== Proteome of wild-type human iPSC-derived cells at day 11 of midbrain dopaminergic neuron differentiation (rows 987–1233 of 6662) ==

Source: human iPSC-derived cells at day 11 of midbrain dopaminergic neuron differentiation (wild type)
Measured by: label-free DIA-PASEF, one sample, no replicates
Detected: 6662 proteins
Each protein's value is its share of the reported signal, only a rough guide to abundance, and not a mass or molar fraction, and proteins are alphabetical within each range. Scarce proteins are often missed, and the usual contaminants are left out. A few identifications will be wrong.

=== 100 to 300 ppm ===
Costars family protein ABRACL (ABRACL) [Q9P1F3]; Adenosine deaminase (ADA) [P00813]; Double-stranded RNA-specific adenosine deaminase (ADAR) [P55265]; Glycogen debranching enzyme (AGL) [P35573]; S-adenosylhomocysteine hydrolase-like protein 1 (AHCYL1) [O43865]; Neuroblast differentiation-associated protein AHNAK (AHNAK) [Q09666]; Aminoacyl tRNA synthase complex-interacting multifunctional protein 2 (AIMP2) [Q13155]; GTP:AMP phosphotransferase AK3, mitochondrial (AK3) [Q9UIJ7]; Aldo-keto reductase family 1 member B1 (AKR1B1) [P15121]; Delta-1-pyrroline-5-carboxylate synthase (ALDH18A1) [P54886]; Aldehyde dehydrogenase, mitochondrial (ALDH2) [P05091]; Ankyrin repeat domain-containing protein 17 (ANKRD17) [O75179]; Annexin A11 (ANXA11) [P50995].
AP-2 complex subunit alpha-2 (AP2A2) [O94973]; AP-2 complex subunit beta (AP2B1) [P63010]; Adipocyte plasma membrane-associated protein (APMAP) [Q9HDC9]; Coatomer subunit delta (ARCN1) [P48444]; Brefeldin A-inhibited guanine nucleotide-exchange protein 1 (ARFGEF1) [Q9Y6D6]; PRA1 family protein 3 (ARL6IP5) [O75915]; cAMP-regulated phosphoprotein 19 (ARPP19) [P56211]; Probable bifunctional dTTP/UTP pyrophosphatase/methyltransferase protein (ASMTL) [O95671]; ATP synthase F(1) complex subunit delta, mitochondrial (ATP5F1D) [P30049]; ATP synthase F(0) complex subunit e, mitochondrial (ATP5ME) [P56385]; ATP synthase F(0) complex subunit f, mitochondrial (ATP5MF) [P56134]; ATP synthase peripheral stalk subunit d, mitochondrial (ATP5PD) [O75947]; V-type proton ATPase 116 kDa subunit a 1 (ATP6V0A1) [Q93050].
B-cell receptor-associated protein 31 (BCAP31) [P51572]; VWFA and cache domain-containing protein 1 (CACHD1) [Q5VU97]; Caldesmon (CALD1) [Q05682]; Caspase-8 (CASP8) [Q14790]; Hsp90 co-chaperone Cdc37 (CDC37) [Q16543]; Cadherin-2 (CDH2) [P19022]; Coiled-coil-helix-coiled-coil-helix domain-containing protein 2 (CHCHD2) [Q9Y6H1]; CDGSH iron-sulfur domain-containing protein 1 (CISD1) [Q9NZ45]; Cytoskeleton-associated protein 5 (CKAP5) [Q14008]; Chloride intracellular channel protein 4 (CLIC4) [Q9Y696]; Methylosome subunit pICln (CLNS1A) [P54105]; Coatomer subunit beta (COPB1) [P53618]; Coronin-1C (CORO1C) [Q9ULV4].
Dihydropyrimidinase-related protein 1 (CRMP1) [Q14194]; Rootletin (CROCC) [Q5TZA2]; Cysteine and glycine-rich protein 2 (CSRP2) [Q16527]; C-terminal-binding protein 1 (CTBP1) [Q13363]; CTP synthase 1 (CTPS1) [P17812]; Src substrate cortactin (CTTN) [Q14247]; NADH-cytochrome b5 reductase 3 (CYB5R3) [P00387]; Drebrin-like protein (DBNL) [Q9UJU6]; Dynactin subunit 2 (DCTN2) [Q13561]; L-xylulose reductase (DCXR) [Q7Z4W1]; DNA damage-binding protein 1 (DDB1) [Q16531]; ATP-dependent RNA helicase DDX19A (DDX19A) [Q9NUU7]; Probable ATP-dependent RNA helicase DDX20 (DDX20) [Q9UHI6].
Probable ATP-dependent RNA helicase DDX23 (DDX23) [Q9BUQ8]; ATP-dependent RNA helicase DDX42 (DDX42) [Q86XP3]; Exosome complex exonuclease RRP44 (DIS3) [Q9Y2L1]; DnaJ homolog subfamily A member 2 (DNAJA2) [O60884]; DnaJ homolog subfamily B member 11 (DNAJB11) [Q9UBS4]; Dihydropyrimidinase-related protein 4 (DPYSL4) [O14531]; Deoxyuridine 5'-triphosphate nucleotidohydrolase, mitochondrial (DUT) [P33316]; Polycomb protein EED (EED) [O75530]; 116 kDa U5 small nuclear ribonucleoprotein component (EFTUD2) [Q15029]; Eukaryotic translation initiation factor 1A, X-chromosomal (EIF1AX) [P47813]; Eukaryotic translation initiation factor 3 subunit E (EIF3E) [P60228]; Eukaryotic translation initiation factor 3 subunit H (EIF3H) [O15372]; Eukaryotic translation initiation factor 3 subunit I (EIF3I) [Q13347].
Eukaryotic translation initiation factor 3 subunit J (EIF3J) [O75822]; Eukaryotic initiation factor 4A-II (EIF4A2) [Q14240]; ELAV-like protein 2 (ELAVL2) [Q12926]; Echinoderm microtubule-associated protein-like 4 (EML4) [Q9HC35]; Protein enabled homolog (ENAH) [Q8N8S7]; Ephrin type-A receptor 4 (EPHA4) [P54764]; Bifunctional epoxide hydrolase 2 (EPHX2) [P34913]; Electron transfer flavoprotein subunit alpha, mitochondrial (ETFA) [P13804]; Exocyst complex component 8 (EXOC8) [Q8IYI6]; Acyl-CoA 6-desaturase (FADS2) [O95864]; Protein FAM98B (FAM98B) [Q52LJ0]; Alpha-ketoglutarate-dependent dioxygenase FTO (FTO) [Q9C0B1]; H/ACA ribonucleoprotein complex subunit 1 (GAR1) [Q9NY12].
Golgi apparatus protein 1 (GLG1) [Q92896]; Glia maturation factor beta (GMFB) [P60983]; N-acetylglucosamine-6-sulfatase (GNS) [P15586]; Golgin subfamily A member 3 (GOLGA3) [Q08378]; Golgin subfamily A member 7 (GOLGA7) [Q7Z5G4]; GRAM domain-containing protein 4 (GRAMD4) [Q6IC98]; Glyoxylate reductase/hydroxypyruvate reductase (GRHPR) [Q9UBQ7]; General transcription factor 3C polypeptide 4 (GTF3C4) [Q9UKN8]; Very-long-chain (3R)-3-hydroxyacyl-CoA dehydratase 3 (HACD3) [Q9P035]; Histone acetyltransferase type B catalytic subunit (HAT1) [O14929]; Histone deacetylase 2 (HDAC2) [Q92769]; Adenosine 5'-monophosphoramidase HINT3 (HINT3) [Q9NQE9]; Heterogeneous nuclear ribonucleoprotein A/B (HNRNPAB) [Q99729].
3-hydroxyacyl-CoA dehydrogenase type-2 (HSD17B10) [Q99714]; Serine protease HTRA2, mitochondrial (HTRA2) [O43464]; E3 ubiquitin-protein ligase HUWE1 (HUWE1) [Q7Z6Z7]; Insulin-like growth factor-binding protein 5 (IGFBP5) [P24593]; Integrator complex subunit 10 (INTS10) [Q9NVR2]; Integrator complex subunit 7 (INTS7) [Q9NVH2]; Importin-7 (IPO7) [O95373]; Ras GTPase-activating-like protein IQGAP1 (IQGAP1) [P46940]; Lysine-specific demethylase 2A (KDM2A) [Q9Y2K7]; Importin subunit alpha-3 (KPNA4) [O00629]; L-2-hydroxyglutarate dehydrogenase, mitochondrial (L2HGDH) [Q9H9P8]; Laminin subunit gamma-1 (LAMC1) [P11047]; LIM and SH3 domain protein 1 (LASP1) [Q14847].
Legumain (LGMN) [Q99538]; Protein lin-7 homolog C (LIN7C) [Q9NUP9]; Low-density lipoprotein receptor-related protein 4 (LRP4) [O75096]; Leucine-rich repeat-containing protein 40 (LRRC40) [Q9H9A6]; Leucine-rich repeat-containing protein 57 (LRRC57) [Q8N9N7]; U6 snRNA-associated Sm-like protein LSm7 (LSM7) [Q9UK45]; U6 snRNA-associated Sm-like protein LSm8 (LSM8) [O95777]; Tyrosine-protein kinase Lyn (LYN) [P07948]; Acyl-protein thioesterase 1 (LYPLA1) [O75608]; Acyl-protein thioesterase 2 (LYPLA2) [O95372]; Cation-dependent mannose-6-phosphate receptor (M6PR) [P20645]; E3 ubiquitin-protein transferase MAEA (MAEA) [Q7L5Y9]; Microtubule-associated protein 4 (MAP4) [P27816].
Mitogen-activated protein kinase 1 (MAPK1) [P28482]; Methionine--tRNA ligase, cytoplasmic (MARS1) [P56192]; S-adenosylmethionine synthase isoform type-2 (MAT2A) [P31153]; Methionine adenosyltransferase 2 subunit beta (MAT2B) [Q9NZL9]; Enoyl-[acyl-carrier-protein] reductase, mitochondrial (MECR) [Q9BV79]; RNA N(6)-adenosine-methyltransferase METTL16 (METTL16) [Q86W50]; [F-actin]-monooxygenase MICAL3 (MICAL3) [Q7RTP6]; Malectin (MLEC) [Q14165]; MOB kinase activator 1B (MOB1B/MOB1A) [Q7L9L4]; Mannosyl-oligosaccharide glucosidase (MOGS) [Q13724]; Large ribosomal subunit protein bL12m (MRPL12) [P52815]; Large ribosomal subunit protein mL44 (MRPL44) [Q9H9J2]; DNA mismatch repair protein Msh2 (MSH2) [P43246].
DNA mismatch repair protein Msh6 (MSH6) [P52701]; Mitochondrial carrier homolog 2 (MTCH2) [Q9Y6C9]; Unconventional myosin-XVIIIa (MYO18A) [Q92614]; Gamma-soluble NSF attachment protein (NAPG) [Q99747]; Neurocalcin-delta (NCALD) [P61601]; NADH dehydrogenase [ubiquinone] 1 alpha subcomplex assembly factor 3 (NDUFAF3) [Q9BU61]; Ubiquitin-like protein NEDD8 (NEDD8) [Q15843]; Negative elongation factor E (NELFE) [P18615]; Cancer-related nucleoside-triphosphatase (NTPCR) [Q9BSD7]; ADP-sugar pyrophosphatase (NUDT5) [Q9UKK9]; Nuclear mitotic apparatus protein 1 (NUMA1) [Q14980]; Nuclear RNA export factor 1 (NXF1) [Q9UBU9]; Serine/threonine-protein kinase OSR1 (OXSR1) [O95747].
Prolyl 3-hydroxylase 3 (P3H3) [Q8IVL6]; Protein kinase C and casein kinase substrate in neurons protein 2 (PACSIN2) [Q9UNF0]; RNA polymerase II-associated factor 1 homolog (PAF1) [Q8N7H5]; Platelet-activating factor acetylhydrolase IB subunit alpha2 (PAFAH1B2) [P68402]; Bifunctional 3'-phosphoadenosine 5'-phosphosulfate synthase 1 (PAPSS1) [O43252]; Poly(rC)-binding protein 3 (PCBP3) [P57721]; Prenylcysteine oxidase 1 (PCYOX1) [Q9UHG3]; Pyruvate dehydrogenase E1 component subunit alpha, somatic form, mitochondrial (PDHA1) [P08559]; Pyruvate dehydrogenase E1 component subunit beta, mitochondrial (PDHB) [P11177]; PDZ and LIM domain protein 7 (PDLIM7) [Q9NR12]; Peroxisomal ATPase PEX1 (PEX1) [O43933]; Geranylgeranyl transferase type-1 subunit beta (PGGT1B) [P53609]; 6-phosphogluconolactonase (PGLS) [O95336].
Phosphoglucomutase-1 (PGM1) [P36871]; Phosphoacetylglucosamine mutase (PGM3) [O95394]; Phosphatidylinositol 3-kinase catalytic subunit type 3 (PIK3C3) [Q8NEB9]; Pyridoxal phosphate homeostasis protein (PLPBP) [O94903]; Plastin-3 (PLS3) [P13797]; Purine nucleoside phosphorylase (PNP) [P00491]; DNA polymerase delta catalytic subunit (POLD1) [P28340]; Inorganic pyrophosphatase (PPA1) [Q15181]; Inorganic pyrophosphatase 2, mitochondrial (PPA2) [Q9H2U2]; Serine/threonine-protein phosphatase PP1-beta catalytic subunit (PPP1CB) [P62140]; Serine/threonine-protein phosphatase 2A 65 kDa regulatory subunit A beta isoform (PPP2R1B) [P30154]; Palmitoyl-protein thioesterase 1 (PPT1) [P50897]; PRA1 family protein 2 (PRAF2) [O60831].
Phosphoribosyl pyrophosphate synthase-associated protein 2 (PRPSAP2) [O60256]; Proteasome subunit alpha type-3 (PSMA3) [P25788]; 26S proteasome non-ATPase regulatory subunit 5 (PSMD5) [Q16401]; 26S proteasome non-ATPase regulatory subunit 7 (PSMD7) [P51665]; Proteasome assembly chaperone 1 (PSMG1) [O95456]; Inactive tyrosine-protein kinase 7 (PTK7) [Q13308]; Pumilio homolog 1 (PUM1) [Q14671]; Glycogen phosphorylase, brain form (PYGB) [P11216]; Ras-related protein Rab-5C (RAB5C) [P51148]; UV excision repair protein RAD23 homolog B (RAD23B) [P54727]; Putative ribosome-binding factor A, mitochondrial (RBFA) [Q8N0V3]; RNA-binding protein 4 (RBM4) [Q9BWF3]; ATP-dependent DNA helicase Q5 (RECQL5) [O94762].
E3 ubiquitin-protein ligase RNF220 (RNF220) [Q5VTB9]; Ribonuclease inhibitor (RNH1) [P13489]; RNA-binding protein with serine-rich domain 1 (RNPS1) [Q15287]; Replication protein A 32 kDa subunit (RPA2) [P15927]; Large ribosomal subunit protein eL38 (RPL38) [P63173]; Large ribosomal subunit protein eL39 (RPL39/RPL39P5) [P62891]; Dolichyl-diphosphooligosaccharide--protein glycosyltransferase subunit 2 (RPN2) [P04844]; Deoxynucleoside triphosphate triphosphohydrolase SAMHD1 (SAMHD1) [Q9Y3Z3]; Histone deacetylase complex subunit SAP18 (SAP18) [O00422]; Protein SEC13 homolog (SEC13) [P55735]; Protein transport protein Sec61 subunit beta (SEC61B) [P60468]; Splicing factor 3A subunit 1 (SF3A1) [Q15459]; Splicing factor 3B subunit 4 (SF3B4) [Q15427].
Sideroflexin-1 (SFXN1) [Q9H9B4]; Adapter SH3BGRL (SH3BGRL) [O75368]; Superkiller complex protein 8 (SKIC8) [Q9GZS3]; Monocarboxylate transporter 1 (SLC16A1) [P53985]; Monocarboxylate transporter 4 (SLC16A3) [O15427]; Amino acid transporter heavy chain SLC3A2 (SLC3A2) [P08195]; SWI/SNF-related matrix-associated actin-dependent regulator of chromatin subfamily A member 5 (SMARCA5) [O60264]; SWI/SNF complex subunit SMARCC1 (SMARCC1) [Q92922]; Smad nuclear-interacting protein 1 (SNIP1) [Q8TAD8]; U2 small nuclear ribonucleoprotein A' (SNRPA1) [P09661]; U1 small nuclear ribonucleoprotein C (SNRPC) [P09234]; Putative small nuclear ribonucleoprotein G-like protein 15 (SNRPGP15/SNRPG) [A8MWD9]; Beta-2-syntrophin (SNTB2) [Q13425].
Sorting nexin-12 (SNX12) [Q9UMY4]; Sorting nexin-2 (SNX2) [O60749]; Sorting nexin-5 (SNX5) [Q9Y5X3]; Protein SON (SON) [P18583]; Single-stranded DNA-binding protein, mitochondrial (SSBP1) [Q04837]; Striatin-4 (STRN4) [Q9NRL3]; Dolichyl-diphosphooligosaccharide--protein glycosyltransferase subunit STT3A (STT3A) [P46977]; Dolichyl-diphosphooligosaccharide--protein glycosyltransferase subunit STT3B (STT3B) [Q8TCJ2]; Small ubiquitin-related modifier 1 (SUMO1) [P63165]; Threonine--tRNA ligase 1, cytoplasmic (TARS1) [P26639]; Telomere length regulation protein TEL2 homolog (TELO2) [Q9Y4R8]; Thymocyte nuclear protein 1 (THYN1) [Q9P016]; Mitochondrial import inner membrane translocase subunit TIM44 (TIMM44) [O43615].
Transmembrane 9 superfamily member 3 (TM9SF3) [Q9HD45]; Transmembrane emp24 domain-containing protein 9 (TMED9) [Q9BVK6]; Transmembrane protein 33 (TMEM33) [P57088]; Sigma intracellular receptor 2 (TMEM97) [Q5BJF2]; Transportin-3 (TNPO3) [Q9Y5L0]; DNA topoisomerase 2-beta (TOP2B) [Q02880]; Trophoblast glycoprotein (TPBG) [Q13641]; Tumor protein D54 (TPD52L2) [O43399]; Tripeptidyl-peptidase 1 (TPP1) [O14773]; Transformer-2 protein homolog beta (TRA2B) [P62995]; E3 ubiquitin-protein ligase TRIM36 (TRIM36) [Q9NQ86]; Tetratricopeptide repeat protein 5 (TTC5) [Q8N0Z6]; Thioredoxin domain-containing protein 5 (TXNDC5) [Q8NBS9].
Splicing factor U2AF 35 kDa subunit (U2AF1) [Q01081]; Ubiquitin-like modifier-activating enzyme 6 (UBA6) [A0AVT1]; Ubiquitin-conjugating enzyme E2 K (UBE2K) [P61086]; Ubiquitin domain-containing protein UBFD1 (UBFD1) [O14562]; Cytochrome b-c1 complex subunit 2, mitochondrial (UQCRC2) [P22695]; Small subunit processome component 20 homolog (UTP20) [O75691]; Vacuolar protein sorting-associated protein 16 homolog (VPS16) [Q9H269]; Vacuolar protein sorting-associated protein 28 homolog (VPS28) [Q9UK41]; Vacuolar protein sorting-associated protein 29 (VPS29) [Q9UBQ0]; Vacuolar protein sorting-associated protein 35 (VPS35) [Q96QK1]; Vacuolar protein sorting-associated protein 4A (VPS4A) [Q9UN37]; von Willebrand factor A domain-containing protein 5A (VWA5A) [O00534]; WD repeat-containing protein 5 (WDR5) [P61964].